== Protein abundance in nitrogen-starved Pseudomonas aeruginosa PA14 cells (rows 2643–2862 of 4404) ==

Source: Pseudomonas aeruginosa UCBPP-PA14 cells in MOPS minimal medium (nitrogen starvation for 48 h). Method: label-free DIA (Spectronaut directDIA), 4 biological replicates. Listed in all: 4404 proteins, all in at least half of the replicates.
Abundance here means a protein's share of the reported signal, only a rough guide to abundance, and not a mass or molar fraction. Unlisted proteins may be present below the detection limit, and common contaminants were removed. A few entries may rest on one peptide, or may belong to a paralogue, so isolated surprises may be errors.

symbol,accession,description,share (ppm)
PA14_43880,A0A0H2Z833,Putative thioesterase,14
PA14_70350,A0A0H2ZJD7,Putative thioesterase,14
polB,A0A0H2ZA39,DNA polymerase,14
PA14_21550,A0A0H2ZE16,"Putative sigma-70 factor, ECF subfamily",14
PA14_32940,A0A0H2ZBM1,Probable transcriptional regulator,14
PA14_15000,A0A0H2ZE23,Uncharacterized protein,14
apaG,Q02TH2,Protein ApaG,14
aprD,A0A0H2ZLV1,Alkaline protease secretion protein AprD,14
PA14_29240,A0A0H2ZC46,Putative hydrolase,14
dmsR,A0A0H2ZIK2,Putative two-component response regulator,14
PA14_31580,A0A0H2ZBU8,Putative acyl-CoA dehydrogenase,14
merA,A0A0H2ZF37,Mercuric reductase,14
cdsA,A0A0H2ZEJ0,Phosphatidate cytidylyltransferase,14
PA14_51960,Q02IB2,UPF0761 membrane protein PA14_51960,14
PA14_69750,A0A0H2ZI42,Putative transcriptional regulator,14
pvdF,A0A0H2ZBE8,Pyoverdine synthetase F,14
pgsA,A0A0H2ZBV5,CDP-alcohol phosphatidyltransferase,14
PA14_39160,A0A0H2ZA46,"Transcriptional regulator, LysR family",14
PA14_68620,A0A0H2ZIQ6,acidPPc domain-containing protein,14
PA14_30430,A0A0H2ZC53,Thiosulfate sulfurtransferase,14
yncA,A0A0H2ZI59,Putative phosphinothricin N-acetyltransferase,14
PA14_26140,A0A0H2ZCS5,Putative transcriptional regulator,14
PA14_43550,A0A0H2Z8Z7,Putative hydrolase,14
rubA1,A0A0H2ZJG8,Rubredoxin,14
PA14_63200,A0A0H2ZGW1,Non-specific serine/threonine protein kinase,14
phnR,A0A0H2Z7B8,"Putative transcriptional regulator, LysR family",14
PA14_09770,A0A0H2ZG10,"Putative transcriptional regulator, AraC family",14
PA14_00770,A0A0H2ZJY8,Putative phosphatase,14
PA14_47520,A0A0H2Z850,Putative transcriptional regulator,14
PA14_01410,A0A0H2ZK50,Putative transcriptional regulator,14
PA14_00960,A0A0H2ZJR0,Putative lipoprotein,14
pyoS3A,A0A0H2Z852,Pyocin killing protein,14
PA14_31270,A0A0H2ZBR4,DUF1016 domain-containing protein,14
PA14_61890,A0A0H2ZHN6,Protein TonB,14
fabH,Q02QG7,Beta-ketoacyl-[acyl-carrier-protein] synthase III,14
ppkB,A0A0H2Z8M8,Putative serine/threonine-protein kinase,14
PA14_49070,A0A0H2Z813,CoA transferase,14
fruK,A0A0H2ZEN6,Phosphofructokinase,14
str,A0A0H2Z8T5,Streptomycin 3''-phosphotransferase,14
plsY,Q02TI2,Glycerol-3-phosphate acyltransferase,14
PA14_11350,A0A0H2ZFV9,Methyltransferase,14
PA14_47350,A0A0H2Z8H1,Uncharacterized protein,14
coIII,A0A0H2ZJT6,Cytochrome aa3 subunit 3,14
pstA,A0A0H2ZJ76,Phosphate transport system permease protein PstA,14
PA14_47880,A0A0H2Z771,Putative transcriptional regulator,14
PA14_34880,A0A0H2Z9Y3,"Putative transcriptional regulator, GntR family",14
lgt,Q02U74,Phosphatidylglycerol--prolipoprotein diacylglyceryl transferase,14
PA14_72750,A0A0H2ZJV1,Putative hydrolase,14
PA14_49790,A0A0H2Z6W3,Probable transcriptional regulator,14
PA14_72650,A0A0H2ZJL7,Putative transcriptional regulator,14
PA14_52530,A0A0H2Z7C0,Probable transcriptional regulator,14
yjcS,A0A0H2Z6K5,Possible beta-lactamase,14
wbpM,A0A0H2ZDH7,Nucleotide sugar epimerase/dehydratase WbpM,14
phuS,A0A0H2ZI03,Putative hemin degrading factor,14
purU2,A0A0H2ZIG3,Formyltetrahydrofolate deformylase,13
PA14_49420,A0A0H2Z8B4,Histidine kinase,13
wzt,A0A0H2ZJG0,ABC subunit of A-band LPS efflux transporter,13
tam,Q02N15,Trans-aconitate 2-methyltransferase,13
PA14_18060,A0A0H2ZEQ1,Putative cytochrome B561,13
PA14_01340,A0A0H2ZK45,SURF1-like protein,13
PA14_44170,A0A0H2Z8V1,Multifunctional fatty acid oxidation complex subunit alpha,13
cobJ,A0A0H2ZCP7,Precorrin-3 methylase CobJ,13
kguD,A0A0H2ZB18,2-ketogluconate 6-phosphate reductase,13
PA14_21180,A0A0H2ZE14,Putative 3-hydroxyisobutyrate dehydrogenase,13
PA14_26700,A0A0H2ZCY1,Putative acyl-CoA dehydrogenase,13
pilK,A0A0H2ZK56,Protein-glutamate O-methyltransferase,13
PA14_46340,A0A0H2Z8B3,Lipoprotein,13
PA14_31470,A0A0H2ZBW9,Putative acyl-CoA synthetases (AMP-forming),13
PA14_50760,A0A0H2Z7H1,Putative glycerate kinase,13
PA14_02290,A0A0H2ZKA4,"Putative transcriptional regulator, LysR family",13
hscB,Q02RW5,Co-chaperone protein HscB homolog,13
uppS,A0A0H2ZEV2,"Ditrans,polycis-undecaprenyl-diphosphate synthase ((2E,6E)-farnesyl-diphosphate specific)",13
cirA,A0A0H2ZA72,Putative TonB-dependent receptor,13
PA14_08490,A0A0H2ZLS8,Uncharacterized protein,13
PA14_16830,A0A0H2ZEU0,DUF4197 domain-containing protein,13
PA14_12840,A0A0H2ZFL1,"Possible acetyltransferase, GNAT family",13
bioD,Q02TR2,ATP-dependent dethiobiotin synthetase BioD,13
yaeE,A0A0H2ZJG1,Putative permease of ABC transporter,13
PA14_04430,A0A0H2ZKW9,NRDE family protein,13
xcpT,A0A0H2ZDD3,Type II secretion system core protein G,13
PA14_27250,A0A0H2ZCV5,"Putative transcriptional regulator, LysR family",13
PA14_27530,A0A0H2ZCT7,"Putative transcriptional regulator, MarR family",13
dut,Q02E41,Deoxyuridine 5'-triphosphate nucleotidohydrolase,13
PA14_54500,A0A0H2Z7A5,Sensor protein QseC,13
PA14_62170,A0A0H2ZHK7,DUF4124 domain-containing protein,13
ufrA,A0A0H2Z9U4,Putative tonB-dependent receptor protein,13
PA14_21940,A0A0H2ZDV7,Alkaline phosphatase family protein,13
pqsD,A0A0H2Z7U1,3-oxoacyl-[acyl-carrier-protein] synthase III,13
PA14_40780,A0A0H2Z9K9,DUF934 domain-containing protein,13
PA14_10190,A0A0H2ZG44,Putative transcriptional regulator,13
icc,A0A0H2ZI99,"3',5'-cyclic adenosine monophosphate phosphodiesterase CpdA",13
orfE,A0A0H2ZDD2,Putative polysaccharide biosynthesis protein,13
PA14_41070,A0A0H2Z9I8,Methyltransf_11 domain-containing protein,13
ppiC1,A0A0H2ZA78,Peptidyl-prolyl cis-trans isomerase C1,13
PA14_53740,A0A0H2Z6X3,YjgF_endoribonc domain-containing protein,13
kptA,Q02V26,Probable RNA 2'-phosphotransferase,13
PA14_34080,A0A0H2ZA42,Type VI secretion protein,13
PA14_45870,A0A0H2Z8Z0,Sensor protein,13
xcpX,A0A0H2ZDE7,Type II secretion system protein K,13
PA14_63360,A0A0H2ZGX5,Putative peroxiredoxin,13
PA14_11790,A0A0H2ZFT0,Putative amino acid transporter,13
PA14_50850,A0A0H2Z7Q4,CopD domain-containing protein,13
rhs,A0A0H2ZCC4,DUF6531 domain-containing protein,12
PA14_34450,A0A0H2ZBA2,"Putative transcriptional regulator, AraC family",12
tsaD,Q02TI3,tRNA N6-adenosine threonylcarbamoyltransferase,12
holB,A0A0H2ZD49,DNA polymerase III subunit delta',12
PA14_36540,A0A0H2ZAV4,Putative hydrolase,12
PA14_50610,A0A0H2Z7I5,Probable short-chain dehydrogenase,12
trbG,A0A0H2ZC28,TrbG-like protein,12
PA14_46760,A0A0H2Z887,MoaD/ThiS family protein,12
tetV,A0A0H2ZCF4,Putative MFS transporter,12
PA14_11520,A0A0H2ZFU9,MFS transporter,12
PA14_09790,A0A0H2ZG74,Putative transcriptional regulator,12
PA14_49960,A0A0H2Z6V1,LprI domain-containing protein,12
rimM,Q02RL7,Ribosome maturation factor RimM,12
ybdG,A0A0H2ZEI9,Putative mechanosensitive ion channel family protein,12
PA14_64780,A0A0H2ZH65,Putative LysR-type transcriptional regulator,12
nhaP,A0A0H2ZEA6,Na+/H+ antiporter NhaP,12
PA14_56190,A0A0H2ZGP7,DUF4124 domain-containing protein,12
rhlI,A0A0H2ZEE6,Acyl-homoserine-lactone synthase,12
ureA,Q02FF4,Urease subunit gamma,12
PA14_00570,A0A0H2ZK49,Curli production assembly/transport component CsgG,12
PA14_19340,A0A0H2ZEI4,Histidine kinase,12
ynfL,A0A0H2ZIE7,"Putative transcriptional regulator, LysR family",12
pqqB,Q02LD3,Coenzyme PQQ synthesis protein B,12
PA14_54090,A0A0H2Z6N5,Possible ATPase,12
PA14_40710,A0A0H2Z9Z9,DUF1883 domain-containing protein,12
PA14_42220,A0A0H2Z9I2,Putative integral membrane sensor domain,12
PA14_13590,A0A0H2ZFF7,Putative permease of ABC-type transporter,12
PA14_28560,A0A0H2ZB89,TNase-like domain-containing protein,12
PA14_01440,A0A0H2ZKC7,2-hydroxychromene-2-carboxylate isomerase,12
PA14_53660,A0A0H2Z7E6,DUF3396 domain-containing protein,12
PA14_41010,A0A0H2Z9Y2,Putative amino acid permease,12
mobA,Q02PJ4,Molybdenum cofactor guanylyltransferase,12
PA14_53600,A0A0H2Z609,Uncharacterized protein,12
PA14_39270,A0A0H2ZA96,Transporter,12
pilD,A0A0H2ZGZ1,Prepilin leader peptidase/N-methyltransferase,12
PA14_16340,A0A0H2ZER2,Multidrug ABC transporter ATPase,12
PA14_39500,A0A0H2Z9X4,DUF4354 family protein,12
PA14_31800,A0A0H2ZAI6,Putative sodium:alanine symporter,12
PA14_56530,A0A0H2ZGJ6,Putative beta-lactamase,12
ccmF,A0A0H2Z7Q9,Cytochrome C-type biogenesis protein CcmF,12
PA14_54050,A0A0H2Z716,Methyltranfer_dom domain-containing protein,12
ybeY,Q02SF0,Endoribonuclease YbeY,12
PA14_56600,A0A0H2ZFG6,ACP phosphodiesterase,12
PA14_37490,A0A0H2ZAH7,Putative TonB-dependent receptor,12
PA14_02300,A0A0H2ZKJ6,Putative short-chain dehydrogenase,12
PA14_27200,A0A0H2ZCU3,EF-P arginine rhamnosyltransferase,12
PA14_12550,A0A0H2ZEI1,Globin domain-containing protein,12
miaB,Q02SE8,tRNA-2-methylthio-N(6)-dimethylallyladenosine synthase,12
trpI,A0A0H2ZJM6,TrpBA operon transcriptional activator,12
yneJ,A0A0H2Z8C0,"Putative transcriptional regulator, LysR family",12
gpmA,A0A0H2Z9Z0,Putative phosphoglycerate mutase,12
PA14_70590,A0A0H2ZJF0,Helicase,12
ahpF,A0A0H2ZK64,Alkyl hydroperoxide reductase subunit F,12
PA14_53400,A0A0H2Z6Z9,Probable oxidoreductase,12
tusA,Q02K47,Sulfur carrier protein TusA,12
PA14_01150,A0A0H2ZJ35,DUF1795 domain-containing protein,12
PA14_62380,A0A0H2ZHM0,DUF4345 domain-containing protein,11
PA14_00970,A0A0H2ZJ19,Type VI secretion system FHA domain-containing protein,11
PA14_31060,A0A0H2ZC01,Penicillinase repressor,11
PA14_38000,A0A0H2ZAC9,Uncharacterized protein,11
PA14_43890,A0A0H2Z9G0,Putative thioesterase,11
PA14_03580,A0A0H2ZJS3,Putative putative transcriptional regulator,11
PA14_36880,A0A0H2ZAL0,Putative ompetence-damaged protein,11
PA14_64560,A0A0H2ZH53,Uncharacterized protein,11
rep,A0A0H2ZJC9,ATP-dependent DNA helicase Rep,11
PA14_37350,A0A0H2ZAM8,Four-helix bundle copper-binding protein,11
fabF2,A0A0H2Z8T3,3-oxoacyl-[acyl-carrier-protein] synthase 2,11
PA14_61870,A0A0H2ZHY0,Dipeptidase,11
PA14_69880,A0A0H2ZJ13,"Putative transcriptional regulator, LysR family",11
PA14_15435,A0A0H2ZLH3,EAL domain-containing protein,11
PA14_32360,A0A0H2ZBR7,Putative lysR-family transcriptional regulator,11
PA14_32670,A0A0H2ZBN3,FAA_hydrolase domain-containing protein,11
apbA,A0A0H2ZFK5,2-dehydropantoate 2-reductase,11
PA14_44260,A0A0H2Z962,Putative oxidoreductase,11
PA14_38290,A0A0H2ZAF8,Helix-turn-helix domain-containing protein,11
thiC,Q02F45,Phosphomethylpyrimidine synthase,11
PA14_52130,A0A0H2Z748,Chain-length determining protein,11
PA14_31900,A0A0H2ZBU1,Putative efflux transporter,11
alkA,A0A0H2Z8E4,DNA-3-methyladenine glycosidase II,11
PA14_10200,A0A0H2ZG36,Putative TonB-dependent receptor protein,11
PA14_42770,A0A0H2Z9L1,Putative hydrolase,11
opdD,A0A0H2Z7C2,Probable porin,11
PA14_37310,A0A0H2Z9F2,Putative allophanate hydrolase subunit 2,11
PA14_17730,A0A0H2ZDF4,Putative carbon-nitrogen hydrolase family protein,11
PA14_19800,A0A0H2ZEF0,"Putative transcriptional regulator, AraC family",11
PA14_48190,A0A0H2Z805,Putative transcriptional regulator,11
PA14_32790,A0A0H2ZBN1,Haemagg_act domain-containing protein,11
PA14_46770,A0A0H2Z8Q9,YCII domain-containing protein,11
PA14_49480,A0A0H2Z6X8,ABC transporter domain-containing protein,11
PA14_43770,A0A0H2Z8Y2,Putative transcriptional regulator,11
birA,A0A0H2ZGL0,Bifunctional ligase/repressor BirA,11
PA14_41970,A0A0H2Z8J8,Macro domain-containing protein,11
yeaG,A0A0H2Z7Q8,Uncharacterized protein,11
PA14_21640,A0A0H2ZDY1,"Putative oxidoreductase, short chain dehydrogenase/reductase",11
PA14_21840,A0A0H2ZDW7,Putative periplasmic binding protein,11
nrdB,A0A0H2Z7Z1,Ribonucleoside-diphosphate reductase subunit beta,11
phaA,A0A0H2Z7R2,Probable NADH dehydrogenase,11
PA14_22530,A0A0H2ZDN4,Putative glutathione S-transferase,11
irlR,A0A0H2ZHZ1,Two-component response regulator,11
PA14_48020,A0A0H2Z814,Putative L-malate dehydrogenase,11
gbuR,A0A0H2Z8X1,Transcriptional regulator,11
PA14_51570,A0A0H2Z7I9,Uncharacterized protein,11
PA14_09930,A0A0H2ZF01,Exodeoxyribonuclease III,11
flhA,A0A0H2Z8U3,Flagellar biosynthesis protein FlhA,11
PA14_43780,A0A0H2Z9E4,Putative oxidoreductase,11
cas3,Q02ML8,CRISPR-associated nuclease/helicase Cas3 subtype I-F/YPEST,11
PA14_27570,A0A0H2ZCH1,Putative GAF domain-containing protein,11
PA14_32580,A0A0H2ZBG5,Probable two-component response regulator,11
tatB,Q02EU8,Sec-independent protein translocase protein TatB,11
hflX,A0A0H2ZH96,GTPase HflX,11
lpxK,Q02PE4,Tetraacyldisaccharide 4'-kinase,11
pslI,A0A0H2ZB09,Putative glycosyltransferase,11
grx,A0A0H2ZIW2,Glutaredoxin,11
PA14_72660,A0A0H2ZJT4,Putative amidase,11
thrH,A0A0H2Z8K8,Homoserine kinase,11
yjcH,A0A0H2ZDS5,Putative membrane protein,11
pvdQ,A0A0H2ZBD6,Penicillin acylase-related protein,11
PA14_72130,A0A0H2ZJI1,CENP-V/GFA domain-containing protein,11